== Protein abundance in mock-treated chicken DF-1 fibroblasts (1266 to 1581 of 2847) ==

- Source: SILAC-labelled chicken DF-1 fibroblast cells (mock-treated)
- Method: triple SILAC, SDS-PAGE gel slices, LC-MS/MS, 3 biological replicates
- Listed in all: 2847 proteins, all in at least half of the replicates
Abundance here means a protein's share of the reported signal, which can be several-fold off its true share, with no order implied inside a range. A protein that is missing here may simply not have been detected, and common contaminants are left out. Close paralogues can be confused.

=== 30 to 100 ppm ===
Acetyl-CoA carboxylase (ACAC); Proteasomal ubiquitin receptor ADRM1 (ADRM1); Adenylosuccinate synthetase isozyme 2 (ADSS2); AP-2 complex subunit mu (AP2M1); Bcl-2-like protein 1 (BCL2L1); BH3-interacting domain death agonist (BID); D-dopachrome decarboxylase (DDT); D-erythrulose reductase (DER); Eukaryotic translation initiation factor 2A (EIF2A); Golgi to ER traffic protein 4 homolog (GET4); Growth factor receptor-bound protein 2 (GRB2); Dolichyl-diphosphooligosaccharide--protein glycosyltransferase subunit MAGT1 (MAGT1); Large ribosomal subunit protein uL15m (MRPL15); Large ribosomal subunit protein mL37 (MRPL37); dihydroorotate dehydrogenase (quinone), mitochondrial precursor (NP_001006131.1); leucine carboxyl methyltransferase 1 (NP_001006167.2); short-chain specific acyl-CoA dehydrogenase, mitochondrial isoform 1 (NP_001006193.1); GTP-binding protein 4 (NP_001006354.1); CCR4-NOT transcription complex subunit 9 (NP_001006521.2); peroxisomal trans-2-enoyl-CoA reductase (NP_001006522.2); phosphorylase b kinase regulatory subunit beta (NP_001007832.1); importin subunit alpha-3 (NP_001007964.1); protein Niban 1 (NP_001012614.3); epsin-2 (NP_001012806.1); exosome complex component RRP4 (NP_001012816.2).
N-acetylgalactosamine kinase (NP_001025728.2); protein flightless-1 homolog (NP_001025806.2); LUC7 like 2, pre-mRNA splicing factor (NP_001025926.1); COP9 signalosome complex subunit 7a (NP_001025946.1); palmitoyl-protein thioesterase 1 precursor (NP_001026074.1); EARP and GARP complex-interacting protein 1 (NP_001026259.3); cytosol aminopeptidase (NP_001026507.1); large ribosomal subunit protein bL28m (NP_001026530.2); elongation factor-like GTPase 1 (NP_001034345.3); serine/threonine-protein phosphatase 6 catalytic subunit (NP_001073233.1); large ribosomal subunit protein mL38 (NP_001108101.2); thioredoxin reductase 3 (NP_001116249.1); dehydrogenase/reductase SDR family member 4 (NP_001264054.1); nucleoporin Nup37 (NP_001264321.1); NADH dehydrogenase [ubiquinone] 1 alpha subcomplex subunit 8 isoform 1 (NP_001264584.1); THO complex subunit 4 (NP_001264836.1); succinate dehydrogenase [ubiquinone] iron-sulfur subunit, mitochondrial isoform 2 precursor (NP_001264968.1); twinfilin-1 isoform 1 (NP_001265024.1); ADP-sugar pyrophosphatase (NP_001265036.1); ES1 protein homolog, mitochondrial-like (NP_001269129.1); kinesin heavy chain (NP_001280234.1); small ribosomal subunit protein eS28 (NP_001289106.1); CSC1-like protein 2 (NP_001366170.1); 26S proteasome non-ATPase regulatory subunit 9 isoform 2 (NP_001383277.1); serine/arginine-rich splicing factor 11 isoform 3 (NP_001384219.1).
pyruvate dehyrogenase phosphatase catalytic subunit 1 (NP_001384724.1); LIM and senescent cell antigen-like-containing domain protein 1 isoform f (NP_001384836.1); RNA cytosine-C(5)-methyltransferase NSUN2 (NSUN2); Myosin light chain 3, skeletal muscle isoform (P02605); Programmed cell death protein 10 (PDCD10); Sister chromatid cohesion protein PDS5 homolog A (PDS5A); Prosaposin (PSAP); Tyrosine-protein phosphatase non-receptor type 1 (PTPN1); KH domain-containing RNA-binding protein QKI (QKI); Ras-related protein Rab-11A (RAB11A); Mitochondrial Rho GTPase 2 (RHOT2); Large ribosomal subunit protein eL36 (RPL36); Endophilin-B1 (SH3GLB1); NAD-dependent protein deacylase sirtuin-5, mitochondrial (SIRT5); Superkiller complex protein 8 (SKIC8); Small nuclear ribonucleoprotein-associated protein B' (SNRPB); Proto-oncogene tyrosine-protein kinase Src (SRC); E3 ubiquitin-protein ligase CHIP (STUB1); DNA topoisomerase 2-alpha (TOP2A); syntaxin-12 (XP_001232002.1); protein transport protein Sec31B isoform X2 (XP_001232876.2); ras-related protein Rab-21 (XP_001233648.1); ephrin type-A receptor 2 (XP_001234814.4); SRSF protein kinase 1 isoform X2 (XP_004934851.4); thrombomodulin (XP_004940194.2).
midasin isoform X2 (XP_004940443.1); serine palmitoyltransferase 1 isoform X1 (XP_004949309.1); trans-1,2-dihydrobenzene-1,2-diol dehydrogenase (XP_015128553.2); drebrin-like protein isoform X1 (XP_015128730.2); atlastin-1 isoform X1 (XP_015132234.1); AP-3 complex subunit beta-1 isoform X3 (XP_015133118.3); sorting nexin-27 isoform X1 (XP_015135498.2); microtubule-associated protein RP/EB family member 3 isoform X2 (XP_015140471.2); lymphokine-activated killer T-cell-originated protein kinase isoform X1 (XP_015140588.1); UDP-N-acetylhexosamine pyrophosphorylase isoform X2 (XP_015145888.3); quinone oxidoreductase isoform X2 (XP_015146551.1); prothymosin alpha (XP_015146987.1); calcium/calmodulin-dependent protein kinase type 1 isoform X2 (XP_015148833.2); methionine adenosyltransferase 2 subunit beta (XP_015149155.1); serine/threonine-protein kinase SMG1 isoform X2 (XP_015150021.1); nuclear pore complex protein Nup85 isoform X1 (XP_015150887.2); spermidine synthase isoform X2 (XP_015152660.1); DAZ-associated protein 1 isoform X3 (XP_015155429.1); DNA primase small subunit (XP_015155882.2); heterogeneous nuclear ribonucleoprotein L isoform X2 (XP_025000261.3); vasodilator-stimulated phosphoprotein isoform X1 (XP_025000280.2); glutaryl-CoA dehydrogenase, mitochondrial (XP_025001560.1); protein ABHD12B isoform X2 (XP_025006919.1); mitotic spindle assembly checkpoint protein MAD1 isoform X2 (XP_040503787.1); ataxin-2 isoform X48 (XP_040504406.1).
PAT complex subunit CCDC47 (XP_040509187.1); solute carrier family 25 member 39 isoform X2 (XP_040509198.1); 1,4-alpha-glucan-branching enzyme isoform X4 (XP_040509368.1); long-chain-fatty-acid--CoA ligase ACSBG2 isoform X4 (XP_040509468.1); transforming growth factor beta activator LRRC32 (XP_040509937.1); proteasome activator complex subunit 1 isoform X1 (XP_040510923.1); heterogeneous nuclear ribonucleoproteins C1/C2 isoform X1 (XP_040512747.1); probable tRNA N6-adenosine threonylcarbamoyltransferase (XP_040512751.1); elongin-B (XP_040512765.1); rRNA 2-O-methyltransferase fibrillarin isoform X1 (XP_040513098.1); translin-associated protein X isoform X2 (XP_040553042.1); nuclear receptor-binding protein isoform X4 (XP_040553156.1); nucleoporin p58/p45 isoform X5 (XP_040556084.1); selenide, water dikinase 1 isoform X1 (XP_040557093.1); dedicator of cytokinesis protein 1 isoform X4 (XP_040558501.1); probable E3 ubiquitin-protein ligase HERC4 isoform X2 (XP_040559121.1); microtubule-associated protein 1A isoform X2 (XP_046755152.1); GDP-D-glucose phosphorylase 1 (XP_046755172.1); IST1 homolog isoform X3 (XP_046755655.1); nodal modulator 1 isoform X2 (XP_046756793.1); serine/threonine-protein kinase Nek6 isoform X2 (XP_046757678.1); eukaryotic translation initiation factor 4 gamma 3 isoform X23 (XP_046759270.1); VIP36-like protein isoform X3 (XP_046759389.1); thyroid hormone receptor-associated protein 3 isoform X1 (XP_046759511.1); small glutamine-rich tetratricopeptide repeat-containing protein alpha isoform X2 (XP_046760555.1).
BRISC and BRCA1-A complex member 1 isoform X3 (XP_046760628.1); transportin-3 isoform X2 (XP_046766397.1); exocyst complex component 2 isoform X2 (XP_046780308.1); microtubule-associated protein RP/EB family member 2 isoform X4 (XP_046781227.1); 3-ketoacyl-CoA thiolase, peroxisomal isoform X1 (XP_046782496.1); arf-GAP with SH3 domain, ANK repeat and PH domain-containing protein 1 isoform X1 (XP_046785172.1); traB domain-containing protein isoform X3 (XP_046790616.1); protein PALS2 isoform X2 (XP_046793885.1); enoyl-CoA delta isomerase 2 isoform X3 (XP_046794272.1); coiled-coil domain-containing protein 170 isoform X1 (XP_046794993.1); N-alpha-acetyltransferase 50 isoform X1 (XP_046795724.1); nucleoporin p54 isoform X3 (XP_046796765.1); 39S ribosomal protein L1, mitochondrial isoform X3 (XP_046797056.1); alpha-parvin isoform X4 (XP_046798214.1); nuclear mitotic apparatus protein 1 isoform X1 (XP_046799173.1); outer mitochondrial transmembrane helix translocase (XP_046799226.1); RNA-binding protein NOB1 (XP_414227.2); plexin-A1 isoform X2 (XP_414370.4); dynactin subunit 4 isoform X2 (XP_414587.1); NADH dehydrogenase [ubiquinone] 1 beta subcomplex subunit 10 isoform X2 (XP_414844.2); 39S ribosomal protein L39, mitochondrial (XP_416683.2); thioredoxin domain-containing protein 9 (XP_416899.2); transmembrane 9 superfamily member 2 (XP_416972.1); 28S ribosomal protein S31, mitochondrial isoform X2 (XP_417081.4); GPI transamidase component PIG-T isoform X2 (XP_417358.2).
40S ribosomal protein S21 (XP_417405.4); m7GpppX diphosphatase (XP_417859.2); LEM domain-containing protein 2 (XP_418032.3); glycylpeptide N-tetradecanoyltransferase 1 (XP_418088.1); calcium-binding and coiled-coil domain-containing protein 2 (XP_418115.5); eukaryotic translation elongation factor 1 epsilon-1 (XP_418953.6); lactoylglutathione lyase isoform X1 (XP_419481.1); methylmalonyl-CoA mutase, mitochondrial isoform X1 (XP_420055.2); C-Jun-amino-terminal kinase-interacting protein 4 isoform X4 (XP_420098.4); protein FAM98B (XP_421211.5); FHF complex subunit HOOK interacting protein 2A isoform X3 (XP_421774.3); SH3 domain-binding protein 4 (XP_421882.3); nucleolar protein 58 (XP_421942.1); peptidyl-prolyl cis-trans isomerase FKBP7 (XP_421981.7); MKI67 FHA domain-interacting nucleolar phosphoprotein isoform X1 (XP_422088.2); rab3 GTPase-activating protein catalytic subunit isoform X2 (XP_422135.6); dnaJ homolog subfamily B member 11 (XP_422682.1); sepiapterin reductase (XP_423038.2); ubiquitin-associated protein 2-like isoform X14 (XP_423817.4); 39S ribosomal protein L10, mitochondrial isoform X1 (XP_424160.2); glyoxylate reductase/hydroxypyruvate reductase (XP_424417.3); SH3 and PX domain-containing protein 2B isoform X2 (XP_425197.4); calcium uniporter protein, mitochondrial isoform X3 (XP_426497.2); PDZ and LIM domain protein 1 isoform X6 (XP_426503.4); MOB kinase activator 1A (XP_427212.4).

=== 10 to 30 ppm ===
AP-3 complex subunit mu-1 (AP3M1); Calcineurin B homologous protein 1 (CHP1); H/ACA ribonucleoprotein complex subunit DKC1 (DKC1); Histone H2A-IV (H2A-IX/H2AZ2); High mobility group protein B2 (HMGB2); Protein mago nashi homolog (MAGOH); Malignant T-cell-amplified sequence 1 (MCTS1); Methylsterol monooxygenase 1 (MSMO1).
Bifunctional methylenetetrahydrofolate dehydrogenase/cyclohydrolase, mitochondrial (MTHFD2); replication factor C subunit 3 (NP_001006276.2); ras-related protein R-Ras2 (NP_001006466.1); enhancer of rudimentary homolog (NP_001006475.2); gamma-tubulin complex component 2 (NP_001006496.1); ATP-dependent RNA helicase DDX19B (NP_001006568.1); proteasome assembly chaperone 1 (NP_001012561.2); F-box only protein 22 (NP_001025716.1).
RWD domain-containing protein 1 (NP_001026246.2); gasdermin-A (NP_001026532.1); MOB-like protein phocein (NP_001026728.3); 5-AMP-activated protein kinase catalytic subunit alpha-1 (NP_001034692.1); COP9 signalosome complex subunit 8 (NP_001041472.2); zinc finger protein RFP (NP_001092824.2); uridine-cytidine kinase 2 (NP_001153543.2); large ribosomal subunit protein mL45 (NP_001180514.1).
dnaJ homolog subfamily C member 2 (NP_001186254.1); mitochondrial-processing peptidase subunit beta (NP_001186401.2); S-adenosylmethionine synthase (NP_001186448.1); large ribosomal subunit protein mL44 precursor (NP_001264343.1); isoamyl acetate-hydrolyzing esterase 1 homolog (NP_001264658.1); small ribosomal subunit protein uS9m isoform 1 (NP_001264686.1); single-stranded DNA-binding protein, mitochondrial (NP_001264936.2); small ribosomal subunit protein mS35 isoform 2 (NP_001265021.1).
nucleoside diphosphate kinase 3 precursor (NP_001269159.2); dynein light chain 2, cytoplasmic (NP_001289085.1); centromere/kinetochore protein zw10 homolog (NP_001290382.2); polymerase delta-interacting protein 2 (NP_001304285.2); protein transport protein Sec24A (NP_001308522.1); interferon-induced transmembrane protein 3 (NP_001336990.1); ATP-dependent clpX-like chaperone, mitochondrial isoform 2 (NP_001382850.1); small nuclear ribonucleoprotein Sm D3 (NP_001383307.1).
heat shock 70 kDa protein 14 (NP_001383360.1); raftlin-2 isoform a (NP_001384781.1); Casein kinase II subunit alpha' (P21869); Protein kinase C and casein kinase substrate in neurons protein 2 (PACSIN2); Histone-binding protein RBBP7 (RBBP7); Replication protein A 70 kDa DNA-binding subunit (RPA1); Small ribosomal subunit protein uS19 (RPS15); Actin-histidine N-methyltransferase (SETD3).
Serine/threonine-protein kinase 4 (STK4); Small ubiquitin-related modifier 2 (SUMO2/SUMO3); Transmembrane protein 11, mitochondrial (TMEM11); WD repeat-containing protein 82 (WDR82); neutral amino acid transporter A isoform X1 (XP_001232900.3); BUB3-interacting and GLEBS motif-containing protein ZNF207 isoform X1 (XP_003642366.3); leiomodin-1 (XP_004934925.2); small subunit processome component 20 homolog (XP_004937716.2).
torsin-1A-interacting protein 1 isoform X4 (XP_004943273.1); proline dehydrogenase 1, mitochondrial (XP_015130850.4); plastin-2 isoform X2 (XP_015131041.2); glutathione reductase, mitochondrial (XP_015132113.2); sphingomyelin phosphodiesterase (XP_015136421.3); tyrosine-protein phosphatase non-receptor type 2 isoform X2 (XP_015137938.3); polymerase delta-interacting protein 3 isoform X1 (XP_015140531.1); serine/threonine-protein phosphatase 2A 56 kDa regulatory subunit epsilon isoform isoform X1 (XP_015143377.1).
metaxin-2 isoform X2 (XP_015145071.1); coiled-coil domain-containing protein 173 (XP_015145186.3); pre-mRNA-processing factor 40 homolog A isoform X12 (XP_015145708.1); dedicator of cytokinesis protein 7 isoform X8 (XP_015146628.1); vacuolar protein sorting-associated protein 4A (XP_015148165.2); guanine nucleotide-binding protein-like 3 isoform X2 (XP_015148242.1); MICAL-like protein 2 isoform X4 (XP_015149819.1); cytosolic arginine sensor for mTORC1 subunit 1 isoform X1 (XP_015150409.2).
serine/threonine-protein kinase TAO1 isoform X2 (XP_015151566.1); cytosolic acyl coenzyme A thioester hydrolase isoform X2 (XP_015152530.1); NAD(P)H-hydrate epimerase (XP_015153823.3); pyridoxine-5-phosphate oxidase, partial (XP_015154965.3); NFU1 iron-sulfur cluster scaffold homolog, mitochondrial isoform X1 (XP_024998539.1); astrocytic phosphoprotein PEA-15 isoform X1 (XP_024998818.1); pre-B-cell leukemia transcription factor-interacting protein 1 isoform X2 (XP_024999225.2); probable ATP-dependent RNA helicase DDX23 isoform X2 (XP_025001442.1).
exosome complex exonuclease RRP44 isoform X2 (XP_025002548.2); dual specificity mitogen-activated protein kinase kinase 3 isoform X2 (XP_025010849.1); mitochondrial-processing peptidase subunit alpha isoform X1 (XP_025011823.1); YTH domain-containing family protein 1 isoform X2 (XP_040506619.1); formin-like protein 3 (XP_040510867.1); dynactin subunit 3 isoform X1 (XP_040511534.1); protein Hook homolog 3 isoform X5 (XP_040511735.1); plexin-B2 isoform X1 (XP_040528273.1).
syntenin-1 isoform X1 (XP_040541390.1); 28S ribosomal protein S5, mitochondrial isoform X1 (XP_040552853.1); 3(2),5-bisphosphate nucleotidase 1 isoform X1 (XP_040552981.1); utrophin isoform X9 (XP_040554098.1); calcium uniporter regulatory subunit MCUb, mitochondrial isoform X3 (XP_040555351.1); pentatricopeptide repeat domain-containing protein 3, mitochondrial isoform X1 (XP_040556250.1); calcium uptake protein 1, mitochondrial isoform X3 (XP_040558626.1); nucleolar RNA helicase 2 isoform X2 (XP_040559147.1).
integrin beta-5 isoform X1 (XP_040559180.1); nucleoporin NUP35 isoform X2 (XP_040560076.1); cytochrome c oxidase subunit 5A, mitochondrial isoform X2 (XP_040562548.1); ras-related protein Rab-8B isoform X3 (XP_040562747.1); 60S ribosomal protein L35a isoform X1 (XP_046754380.1); la-related protein 1 isoform X3 (XP_046756401.1); 3-phosphoinositide-dependent protein kinase 1 isoform X3 (XP_046756602.1); ras-related protein Rab-34 isoform X7 (XP_046758644.1).
minor histocompatibility antigen H13 isoform X3 (XP_046758995.1); cathepsin K isoform X1 (XP_046759872.1); GDP-L-fucose synthase isoform X2 (XP_046776567.1); NEDD8 ultimate buster 1 isoform X1 (XP_046777428.1); cation-independent mannose-6-phosphate receptor isoform X1 (XP_046794457.1); coiled-coil domain-containing protein 25 isoform X3 (XP_046795381.1); transforming acidic coiled-coil-containing protein 3 isoform X2 (XP_046796185.1); anoctamin-5 isoform X12 (XP_046797529.1).
carnitine O-palmitoyltransferase 1, liver isoform isoform X2 (XP_046797602.1); pyruvate dehydrogenase protein X component, mitochondrial isoform X1 (XP_046797614.1); mitochondrial glutamate carrier 1 isoform X2 (XP_046797865.1); ras and Rab interactor 3 isoform X2 (XP_046798377.1); phenazine biosynthesis-like domain-containing protein isoform X1 (XP_046798807.1); kinesin-like protein KIF11 isoform X1 (XP_046798879.1); protein phosphatase 1 regulatory subunit 9 like isoform X2 (XP_046799412.1); Na(+)/H(+) exchange regulatory cofactor NHE-RF2 isoform X1 (XP_414851.5).
U4/U6 small nuclear ribonucleoprotein Prp4 (XP_415544.3); protein TFG isoform X3 (XP_416608.1); dynein light chain roadblock-type 1 isoform X1 (XP_417328.3); dolichol-phosphate mannosyltransferase subunit 1 (XP_417511.1); NADH dehydrogenase [ubiquinone] 1 beta subcomplex subunit 9 (XP_418444.3); peroxisomal carnitine O-octanoyltransferase (XP_418635.3); pituitary tumor-transforming gene 1 protein-interacting protein (XP_418646.3); thiopurine S-methyltransferase (XP_418921.1).
mRNA cap guanine-N7 methyltransferase (XP_419132.1); U2 small nuclear ribonucleoprotein B (XP_419331.1); cytosolic 5-nucleotidase 1B (XP_419966.1); 39S ribosomal protein L19, mitochondrial isoform X1 (XP_420071.6); ubiquitin-like modifier-activating enzyme 6 (XP_420609.5); 3-hydroxybutyrate dehydrogenase type 2 (XP_420669.1); signal recognition particle 54 kDa protein (XP_421238.1); reticulophagy regulator 2 (XP_422050.7).
ATP-dependent RNA helicase DDX18 (XP_422125.4); BRCA2 and CDKN1A-interacting protein (XP_423888.1); alpha-aminoadipic semialdehyde dehydrogenase isoform X1 (XP_424422.3); reticulocalbin-1 (XP_426159.7); DBIRD complex subunit ZNF326 (ZNF326).